**Oryza sativa Os06g0712400 protein (Os06g0712400)**

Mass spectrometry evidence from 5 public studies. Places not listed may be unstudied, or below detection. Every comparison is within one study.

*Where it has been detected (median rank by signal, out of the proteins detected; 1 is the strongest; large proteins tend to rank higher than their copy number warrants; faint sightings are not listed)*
- seed	rank 2300 of 6000 (1 study)
- shoot (Oryza sativa with Rhizoctonia solani)	rank 2100 of 4300 (1 study)
- shoot	rank 2100 of 4300 (1 study)
- seedling	rank 2600 of 4200 (1 study)
- leaf	rank 4100 of 7800 (3 studies, 2600 to 4300)

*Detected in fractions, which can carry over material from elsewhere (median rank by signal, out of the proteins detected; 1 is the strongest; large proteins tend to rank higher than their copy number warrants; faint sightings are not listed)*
- shoot, extracellular vesicles (Oryza sativa with Rhizoctonia solani)	rank 810 of 3300 (1 study)
- shoot, extracellular vesicles	rank 920 of 3900 (1 study)